# Trypanosoma cruzi Tc00.1047053506737.70 (Ubiquitin-like protein, putative) [Q4DGS4]

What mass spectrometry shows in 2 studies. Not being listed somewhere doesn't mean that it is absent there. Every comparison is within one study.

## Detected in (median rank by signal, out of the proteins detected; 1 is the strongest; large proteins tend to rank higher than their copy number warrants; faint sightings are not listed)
epimastigotes [rank 630 of 7500 (1 study)]
amastigotes [rank 520 of 4700 (1 study)]
trypomastigotes [rank 630 of 3400 (1 study)]
cultured cells [rank 880 of 1900 (1 study)]
cultured cells [rank 1200 of 1900 (1 study)]